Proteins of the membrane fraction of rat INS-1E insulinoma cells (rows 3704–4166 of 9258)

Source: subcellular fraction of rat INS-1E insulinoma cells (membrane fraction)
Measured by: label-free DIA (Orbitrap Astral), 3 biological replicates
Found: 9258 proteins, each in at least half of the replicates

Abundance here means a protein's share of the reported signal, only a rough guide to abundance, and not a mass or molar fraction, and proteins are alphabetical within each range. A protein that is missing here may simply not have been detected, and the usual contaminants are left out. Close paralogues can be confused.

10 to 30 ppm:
gene	description
AABR07037520.1	Trophinin
Aak1	AP2-associated protein kinase 1
Aar2	Protein AAR2 homolog
Abcf3	ATP-binding cassette sub-family F member 3
Actr5	Actin-related protein 5
Actr6	Actin related protein 6
Adam15	Disintegrin and metalloproteinase domain-containing protein 15
Adck2	NADH:ubiquinone oxidoreductase subunit B2
Ago3	Protein argonaute-3
Agpat5	1-acylglycerol-3-phosphate O-acyltransferase 5
Akap8	A-kinase anchor protein 8
Akr7a2	Aflatoxin B1 aldehyde reductase member 2
Amigo2	Amphoterin-induced protein 2
Anapc4	Anaphase-promoting complex subunit 4
Ankrd50	Ankyrin repeat domain containing 50
Anxa4	Annexin
Appl2	DCC-interacting protein 13-beta
Arg1	Arginase-1
Arhgef40	Rho guanine nucleotide exchange factor 40
Arpc1a	Actin-related protein 2/3 complex subunit 1A
Arpc1b	Actin-related protein 2/3 complex subunit 1B
Arrb2	Beta-arrestin-2
Asap1	ArfGAP with SH3 domain, ankyrin repeat and PH domain 1
Atf7ip	Activating transcription factor 7 interacting protein
Atp6v1f	V-type proton ATPase subunit F
Atpsckmt	ATP synthase subunit C lysine N-methyltransferase
Atrx	Transcriptional regulator ATRX
Atxn1	Ataxin 1
B2m	Beta-2-microglobulin
B9d2	B9 domain-containing protein 2
Banf1	Barrier-to-autointegration factor
Bcl7c	BAF chromatin remodeling complex subunit BCL7C
Bend7	BEN domain containing 7
Bex1	Protein BEX1-like
Bin1	Myc box-dependent-interacting protein 1
Blm	DNA 3'-5' helicase
Bmi1	Polycomb complex protein BMI-1
Bmp1	Metalloendopeptidase
Bms1	BMS1 ribosome biogenesis factor
Bola3	BolA family member 3
Brd7	Bromodomain containing 7
Bsdc1	BSD domain containing 1
Btaf1	B-TFIID TATA-box binding protein associated factor 1
C4h2orf42	RGD1306746 protein
Cacfd1	Calcium channel flower homolog
Cachd1	VWFA and cache domain-containing protein 1
Cacna1b	Voltage-dependent N-type calcium channel subunit alpha-1B
Cacybp	Calcyclin-binding protein
Camkv	CaM kinase-like vesicle-associated protein
Cars1	Cysteine--tRNA ligase, cytoplasmic
Ccp110	Centriolar coiled-coil protein 110
Cd1d	Antigen-presenting glycoprotein CD1d
Cdc20	Cell division cycle protein 20 homolog
Cdc40	Pre-mRNA-processing factor 17
Cdc42bpa	Serine/threonine-protein kinase MRCK alpha
Cdca5	Cell division cycle associated 5
Cdh2	Cadherin-2
Cdhr2	Cadherin-related family member 2
Cdk5rap1	Mitochondrial tRNA methylthiotransferase CDK5RAP1
Celf5	CUGBP, Elav-like family member 5
Cenpu	Centromere protein U
Cetn2	Centrin 2
Chaf1a	Chromatin assembly factor 1 subunit A
Chd1	Chromodomain helicase DNA binding protein 1
Chd8	Chromodomain-helicase-DNA-binding protein 8
Chdh	Choline dehydrogenase, mitochondrial
Cherp	Calcium homeostasis endoplasmic reticulum protein
Chic2	Cysteine-rich hydrophobic domain 2
Clcn5	H(+)/Cl(-) exchange transporter 5
Clcn7	H(+)/Cl(-) exchange transporter 7
Clta	Clathrin light chain A
Clybl	Citramalyl-CoA lyase, mitochondrial
Cmc1	COX assembly mitochondrial protein
Cmpk1	UMP-CMP kinase
Cmtm4	CKLF-like MARVEL transmembrane domain containing 4
Cnnm2	Metal transporter CNNM2
Cnnm3	Metal transporter
Cnot8	poly(A)-specific ribonuclease
Coasy	Bifunctional coenzyme A synthase
Cog1	Conserved oligomeric Golgi complex subunit 1
Cog7	Conserved oligomeric Golgi complex subunit 7
Cog8	Conserved oligomeric Golgi complex subunit 8
Col16a1	Collagen alpha-1(XVI) chain
Commd10	COMM domain containing 10
Commd7	COMM domain containing 7
Commd9	COMM domain containing 9
Cops3	COP9 signalosome complex subunit 3
Cops4	COP9 signalosome complex subunit 4
Cox7b	Cytochrome c oxidase subunit 7B, mitochondrial
Creb1	Cyclic AMP-responsive element-binding protein 1
Cry2	Cryptochrome-2
Custos	Protein CUSTOS
Cwf19l2	CWF19-like protein 2
Cyp4f5	Cytochrome P450 4F5
Cystm1	Cysteine-rich and transmembrane domain-containing protein 1
Dapk3	Death-associated protein kinase 3
Dbi	Acyl-CoA-binding protein
Ddah1	N(G),N(G)-dimethylarginine dimethylaminohydrolase 1
Ddhd1	DDHD domain containing 1
Ddx25	RNA helicase
Degs1	Sphingolipid delta(4)-desaturase DES1
Dgcr8	Microprocessor complex subunit DGCR8
Dgke	Diacylglycerol kinase
Dicer1	ribonuclease III
Dip2a	Disco-interacting protein 2 homolog A
Dnajb2	DnaJ heat shock protein family (Hsp40) member B2
Dnajc9	DnaJ heat shock protein family (Hsp40) member C9
Dolk	dolichol kinase
Dop1b	DOP1 leucine zipper like protein B
Dr1	Protein Dr1
Drap1	Dr1-associated corepressor
Dstyk	Dual serine/threonine and tyrosine protein kinase
Dtna	Dystrobrevin
Dut	Deoxyuridine 5'-triphosphate nucleotidohydrolase
Dzank1	Double zinc ribbon and ankyrin repeat-containing protein 1
Ebna1bp2	EBNA1 binding protein 2
Edem2	alpha-1,2-Mannosidase
Ehd1	EH domain-containing protein 1
Elovl5	Very long chain fatty acid elongase 5
Elp2	Elongator complex protein 2
Eml1	Echinoderm microtubule-associated protein-like 1
ENSRNOG00000063545	Rad60/SUMO-like domain-containing protein
Ephb2	receptor protein-tyrosine kinase
Eps15	Epidermal growth factor receptor pathway substrate 15
Ercc4	DNA repair endonuclease XPF
Exoc5	Exocyst complex component 5
Fads3	Fatty acid desaturase 3
Fam177a1	Family with sequence similarity 177, member A1
Fam78b	Family with sequence similarity 78, member B
Faxc	Failed axon connections homolog
Fbxl17	F-box and leucine-rich repeat protein 17
Fbxl20	F-box and leucine-rich repeat protein 20
Fbxo6	F-box only protein 6
Ffar1	Free fatty acid receptor 1
Fkbp4	Peptidyl-prolyl cis-trans isomerase FKBP4
Flot2	Flotillin-2
Fmnl3	Formin-like 3
Foxk1	Forkhead box protein K1
Fpgs	tetrahydrofolate synthase
Furin	Furin
Fut8	Alpha-(1,6)-fucosyltransferase
Fyn	Tyrosine-protein kinase Fyn
Galns	N-acetylgalactosamine-6-sulfatase
Galnt12	Polypeptide N-acetylgalactosaminyltransferase
Gap43	Neuromodulin
Gata4	Transcription factor GATA-4
Gatad1	GATA zinc finger domain-containing protein 1
Gdap2	Ganglioside-induced differentiation-associated-protein 2
Get4	Sad1 and UNC84 domain containing 1
Glmp	Glycosylated lysosomal membrane protein
Gng3	Guanine nucleotide-binding protein subunit gamma
Gng5	Guanine nucleotide-binding protein G(I)/G(S)/G(O) subunit gamma-5
Golga3	Golgin A3
Gpatch1	G patch domain containing 1
Gpr39	G protein-coupled receptor 39
Gps2	G protein pathway suppressor 2
Gramd1a	Protein Aster-A
Gramd4	GRAM domain-containing protein 4
Grpel2	GrpE protein homolog
Hcn4	Potassium/sodium hyperpolarization-activated cyclic nucleotide-gated channel 4
Hexim2	HEXIM P-TEFb complex subunit 2
Hnf4a	Hepatocyte nuclear factor 4-alpha
Homer1	Homer protein homolog 1
Huwe1	HECT-type E3 ubiquitin transferase
Hycc1	Hyccin PI4KA lipid kinase complex subunit 1
Ift140	Intraflagellar transport protein 140 homolog
Ilkap	Integrin-linked kinase-associated serine/threonine phosphatase 2C
Ing3	Inhibitor of growth protein 3
Inpp5e	Phosphatidylinositol polyphosphate 5-phosphatase type IV
Ints6l	Integrator complex subunit 6 like
Isoc2a	Isochorismatase domain containing 2A
Itch	E3 ubiquitin-protein ligase
Itsn2	Intersectin 2
Jakmip2	Janus kinase and microtubule interacting protein 2
Jarid2	Protein Jumonji
Jazf1	JAZF zinc finger 1
Kat14	Cysteine-rich protein 2-binding protein
Kat5	Histone acetyltransferase KAT5
Kat8	Histone acetyltransferase KAT8
Kcnab2	Voltage-gated potassium channel subunit beta-2
Kcnq2	Potassium voltage-gated channel subfamily Q member 2
Kctd12	Potassium channel tetramerization domain containing 12
Kctd16	Potassium channel tetramerization domain containing 16
Kctd3	Potassium channel tetramerization domain containing 3
Kdelr2	ER lumen protein-retaining receptor 2
Kdm2b	Lysine-specific demethylase 2B
Kifc3	Kinesin-like protein
Klc1	Kinesin light chain 1
Klhdc2	Kelch domain-containing protein 2
Lcorl	Ligand dependent nuclear receptor corepressor-like
Lipa	Lysosomal acid lipase/cholesteryl ester hydrolase
Llph	Protein LLP homolog
Lrrc8d	Volume-regulated anion channel subunit LRRC8D
Lsm2	U6 snRNA-associated Sm-like protein LSm2
Ltbp3	Latent transforming growth factor beta binding protein 3
Lypla1	Acyl-protein thioesterase 1
Lzts2	Leucine zipper putative tumor suppressor 2
Maco1	Macoilin
Mafg	Transcription factor MafG
Mageb10	MAGE family member B10
Maged1	Melanoma-associated antigen D1
Mapk8	Stress-activated protein kinase JNK
Marchf6	RING-type E3 ubiquitin transferase
Marf1	Meiosis regulator and mRNA stability factor 1
Mast1	Microtubule-associated serine/threonine-protein kinase 1
Mbip	MAP3K12 binding inhibitory protein 1
Me3	Malic enzyme
Med13	Mediator of RNA polymerase II transcription subunit 13
Med20	Mediator of RNA polymerase II transcription subunit 20
Med25	Mediator of RNA polymerase II transcription subunit 25
Men1	Menin
Mettl14	N(6)-adenosine-methyltransferase non-catalytic subunit METTL14
Mfsd8	Major facilitator superfamily domain containing 8
Mga	MAX gene-associated protein
Mgat2	Alpha-1,6-mannosyl-glycoprotein 2-beta-N-acetylglucosaminyltransferase
Mif	Macrophage migration inhibitory factor
Mios	Meiosis regulator for oocyte development
Mllt3	MLLT3, super elongation complex subunit
Mlx	Max-like protein X
Mlxipl	MLX interacting protein-like
Mob4	MOB-like protein phocein
Mphosph10	U3 small nucleolar ribonucleoprotein protein MPP10
Mphosph8	M-phase phosphoprotein 8
Mprip	Myosin phosphatase Rho-interacting protein
Mrm1	rRNA methyltransferase 1, mitochondrial
Mrpl30	Large ribosomal subunit protein uL30m
Mrps18a	Mitochondrial ribosomal protein S18A
Msrb2	Methionine-R-sulfoxide reductase B2, mitochondrial
Mtcl2	Microtubule crosslinking factor 2
Mterf4	Transcription termination factor 4, mitochondrial
Mtmr10	Myotubularin related protein 10
Mtmr2	Phosphatidylinositol-3,5-bisphosphate 3-phosphatase MTMR2
Myo18a	Myosin XVIIIa
Mzt2b	Mitotic spindle organizing protein 2B
Naa10	N-terminal amino-acid N(alpha)-acetyltransferase NatA
Naa50	N-alpha-acetyltransferase 50
Ncbp3	Nuclear cap-binding protein subunit 3
Nck2	Cytoplasmic protein
Ncoa5	Nuclear receptor coactivator 5
Nectin3	Nectin cell adhesion molecule 3
Nipal3	NIPA-like domain containing 3
Nisch	Nischarin
Nit2	Omega-amidase NIT2
Nkx2-2	NK2 homeobox 2
Nop2	Nucleolar protein 1
Nova2	NOVA alternative splicing regulator 2
Npnt	Nephronectin
Nras	GTPase NRas
Nrp1	Neuropilin-1
Nrxn1	Neurexin-1
Nudt16l1	Tudor-interacting repair regulator protein
Nup153	Nuclear pore complex protein Nup153
Ormdl3	ORM1-like protein
P3h4	Endoplasmic reticulum protein SC65
Pacs1	Phosphofurin acidic cluster sorting protein 1
Pacsin2	Protein kinase C and casein kinase substrate in neurons 2 protein
Papola	Poly(A) polymerase
Parp12	Protein mono-ADP-ribosyltransferase PARP12
Patz1	POZ (BTB) and AT hook containing zinc finger 1
Pcca	Propionyl-CoA carboxylase alpha chain, mitochondrial
Pccb	Propionyl-CoA carboxylase beta chain, mitochondrial
Pdcd10	Programmed cell death protein 10
Pde4dip	Phosphodiesterase 4D interacting protein
Phf12	PHD finger protein 12
Phf20l1	PHD finger protein 20-like protein 1
Phyh	Phytanoyl-CoA dioxygenase, peroxisomal
Pitpnm1	Membrane-associated phosphatidylinositol transfer protein 1
Pknox1	PBX/knotted 1 homeobox 1
Plaa	Phospholipase A-2-activating protein
Plcl2	Phosphoinositide phospholipase C
Plod1	Procollagen-lysine,2-oxoglutarate 5-dioxygenase 1
Pls1	Plastin 1
Pnn	Pinin
Pold1	DNA polymerase
Polr1f	DNA-directed RNA polymerase subunit
Polr2k	RNA polymerase II, I and III subunit K
Polr3e	RNA polymerase III subunit E
Pop5	Ribonuclease P/MRP protein subunit POP5
Ppp2r3b	Protein phosphatase 2, regulatory subunit B'', beta
Ppp2r5d	Serine/threonine-protein phosphatase 2A 56 kDa regulatory subunit
Ppp2r5e	Serine/threonine-protein phosphatase 2A 56 kDa regulatory subunit
Ppwd1	Peptidylprolyl isomerase domain and WD repeat-containing protein 1
Prim1	DNA primase
Prp4k	Serine/threonine-protein kinase PRP4 homolog
Prpf40b	Pre-mRNA-processing factor 40 homolog B
Prps1	Ribose-phosphate pyrophosphokinase 1
Prr12	Proline rich 12
Prr14l	Proline rich 14-like
Ptcd2	Pentatricopeptide repeat-containing protein 2, mitochondrial
Ptgfrn	Prostaglandin F2 receptor negative regulator
Ptprk	protein-tyrosine-phosphatase
Purg	Purine-rich element binding protein G
Pus1	Pseudouridylate synthase 1 homolog
Pxdn	Peroxidasin
Pxylp1	2-phosphoxylose phosphatase 1
Qpct	Glutaminyl-peptide cyclotransferase
Rab22a	RAB22A, member RAS oncogene family
Racgap1	Rac GTPase-activating protein 1
Rad51b	RAD51 paralog B
Rai2	Retinoic acid induced 2
Ranbp1	RAN binding protein 1
Rap1gap	Rap1 GTPase-activating protein
Rap1gds1	Rap1 GTPase-GDP dissociation stimulator 1
Rbl1	Retinoblastoma-like protein 1
Rbm4b	RNA-binding protein 4B
Rbm5	RNA-binding protein 5
Rdh13	NADP-retinol dehydrogenase
Reep1	Receptor expression-enhancing protein
Retreg2	Reticulophagy regulator family member 2
Rfx6	DNA-binding protein RFX6
Rhod	Ras homolog family member D
Riok2	Serine/threonine-protein kinase RIO2
Rnf130	E3 ubiquitin-protein ligase RNF130
Rngtt	mRNA-capping enzyme
Ro60	Ro60, Y RNA binding protein
Rpp25l	Ribonuclease P protein subunit p25-like protein
Rpp38	Ribonuclease P/MRP subunit p38
Rrs1	Ribosome biogenesis regulatory protein homolog
RT1-M3-1	RT1 class Ib, locus M3, gene 1
Rtn4ip1	Reticulon 4 interacting protein 1
Samd8	Sterile alpha motif domain containing 8
Sar1b	Small COPII coat GTPase SAR1B
Scaf1	Splicing factor, arginine/serine-rich 19
Scaper	S-phase cyclin A-associated protein in the ER
Sco2	Thymidine phosphorylase
Scyl3	SCY1 like pseudokinase 3
Sec16a	Protein transport protein sec16
Secisbp2	Selenocysteine insertion sequence-binding protein 2
Selenoo	Selenoprotein O
Septin11	Septin-11
Septin7	Septin-7
Serinc1	Serine incorporator 1
Sgsm2	Small G protein signaling modulator 2
Shroom2	Shroom family member 2
Sirt5	NAD-dependent protein deacylase sirtuin-5, mitochondrial
Sirt7	NAD-dependent protein deacetylase sirtuin-7
Slbp	Histone RNA hairpin-binding protein
Slc25a26	Mitochondrial S-adenosylmethionine carrier protein
Slc2a6	Solute carrier family 2 member 6
Slc35a2	Solute carrier family 35 member A2
Slc35d3	Solute carrier family 35, member D3
Slc35f6	Solute carrier family 35 member F6
Slc37a1	Solute carrier family 37 (Glycerol-3-phosphate transporter), member 1
Slc37a3	Sugar phosphate exchanger 3
Slc39a11	Zinc transporter ZIP11
Slc6a17	Sodium-dependent neutral amino acid transporter SLC6A17
Slc7a4	Solute carrier family 7, member 4
Slf2	SMC5-SMC6 complex localization factor 2
Slitrk6	SLIT and NTRK-like family, member 6
Slu7	Pre-mRNA-splicing factor SLU7
Slx9	SLX9 ribosome biogenesis factor
Smarcal1	SWI/SNF-related matrix-associated actin-dependent regulator of chromatin subfamily A-like protein 1
Smg1	Serine/threonine-protein kinase SMG1
Smg6	Telomerase-binding protein EST1A
Smim12	Small integral membrane protein 12
Smurf2	HECT-type E3 ubiquitin transferase
Snap29	Synaptosomal-associated protein 29
Snca	Alpha-synuclein
Snrnp35	U11/U12 small nuclear ribonucleoprotein 35 kDa protein
Snrpc	U1 small nuclear ribonucleoprotein C
Snx19	Sorting nexin-19
Sp4	Sp4 transcription factor
Spg21	Maspardin
Stard3nl	STARD3 N-terminal like
Stk25	non-specific serine/threonine protein kinase
Stx18	Syntaxin-18
Stx2	Syntaxin-2
Sumf2	Inactive C-alpha-formylglycine-generating enzyme 2
Sumo3	Small ubiquitin-related modifier 3
Supt20h	SPT20 homolog, SAGA complex component
Supt7l	STAGA complex 65 subunit gamma
Synj1	phosphoinositide 5-phosphatase
Tacc1	Transforming, acidic coiled-coil containing protein 1
Taf2	Transcription initiation factor TFIID subunit 2
Taf5l1	TATA-box binding protein associated factor 5 like 1
Tagln2	Transgelin-2
Tasor2	Transcription activation suppressor family member 2
Tbc1d20	TBC1 domain family, member 20
Tcf25	Transcription factor 25
Tdp2	Tyrosyl-DNA phosphodiesterase 2
Terf2ip	Telomeric repeat-binding factor 2-interacting protein 1
Tfcp2	Transcription factor CP2
Tha1	Threonine aldolase 1
Thap11	THAP domain-containing protein 11
Thg1l	Probable tRNA(His) guanylyltransferase
Ticrr	TOPBP1-interacting checkpoint and replication regulator
Timeless	Timeless circadian regulator
Timm8a	Mitochondrial import inner membrane translocase subunit Tim8 A
Timmdc1	Complex I assembly factor TIMMDC1, mitochondrial
Tk2	Thymidine kinase 2, mitochondrial
Tm7sf3	Transmembrane 7 superfamily member 3
Tmed8	GOLD domain-containing protein
Tmem101	Transmembrane protein 101
Tmem115	Transmembrane protein 115
Tmem161a	Transmembrane protein 161A
Tmem161b	Transmembrane protein 161B
Tmem177	Transmembrane protein 177
Tmem192	Transmembrane protein 192
Tmem259	Transmembrane protein 259
Tmem39b	Transmembrane protein 39B
Tmem62	Transmembrane protein 62
Tmem9	Tmem9 protein
Tnrc18	Trinucleotide repeat-containing gene 18 protein
Top3b	DNA topoisomerase
Tor3a	Torsin-3A
Tpd52l1	TPD52 like 1
Tprg1l	Tumor protein p63-regulated gene 1-like protein
Trappc1	Trafficking protein particle complex subunit 1
Trappc2b	Trafficking protein particle complex subunit 2B
Trappc6b	Trafficking protein particle complex subunit 6B
Trim2	Tripartite motif-containing protein 2
Trim24	RING-type E3 ubiquitin transferase
Trim27	RING-type E3 ubiquitin transferase
Trmt1l	tRNA (guanine(27)-N(2))-dimethyltransferase
Trps1	Transcriptional repressor GATA binding 1
Tsnax	Translin-associated protein X
Tssc4	U5 small nuclear ribonucleoprotein TSSC4
Tst	Thiosulfate sulfurtransferase
Ttc19	Tetratricopeptide repeat protein 19, mitochondrial
Ttyh2	Protein tweety homolog
Ttyh3	Protein tweety homolog
Txlng	Taxilin gamma
Txnrd1	Thioredoxin reductase 1, cytoplasmic
Tyk2	Tyrosine-protein kinase
Uaca	Uveal autoantigen with coiled-coil domains and ankyrin repeats
Ube2n	Ubiquitin-conjugating enzyme E2 N
Ubp1	Upstream-binding protein 1
Ubqln2	Ubiquilin 2
Uck1	Uridine-cytidine kinase
Usp3	Ubiquitin carboxyl-terminal hydrolase
Vegfa	Vascular permeability factor
Vil1	Villin-1
Vma12	Vacuolar ATPase assembly protein VMA12
Vps52	Vacuolar protein sorting-associated protein 52 homolog
Vps53	Vacuolar protein sorting-associated protein 53 homolog
Vps72	Vacuolar protein sorting-associated protein 72 homolog
Wdr26	WD repeat-containing protein 26
Wdr35	WD repeat-containing protein 35
Wipi1	WD repeat domain phosphoinositide-interacting protein 1
Wrnip1	ATPase WRNIP1
Xpnpep1	X-prolyl aminopeptidase 1
Xpnpep3	Xaa-Pro aminopeptidase 3
Yaf2	YY1 associated factor 2
Ybey	Endoribonuclease YbeY
Zbed6	Zinc finger, BED-type containing 6
Zbtb33	Transcriptional regulator Kaiso
Zc3h11a	C3H1-type domain-containing protein
Zcrb1	Zinc finger CCHC-type and RNA-binding motif-containing protein 1
Zdhhc3	Palmitoyltransferase ZDHHC3
Zfc3h1	Zinc finger, C3H1-type containing
Zfp362	Zinc finger protein 362
Zfp462	Zinc finger protein 462
Zfp654	Zinc finger protein 654
Zfp768	Zinc finger protein 768
Zfp952	Zinc finger protein 952
Zfyve1	Zinc finger FYVE domain-containing protein 1
Zhx3	Zinc fingers and homeoboxes protein 3
Zkscan3	Zinc finger protein 307
Znf143	Zinc finger protein 143
Znf574	Zinc finger protein 574
Zscan21	Zinc finger and SCAN domain containing 21
Zscan26	Zinc finger and SCAN domain containing 26
Zwint	Outer kinetochore KNL1 complex subunit ZWINT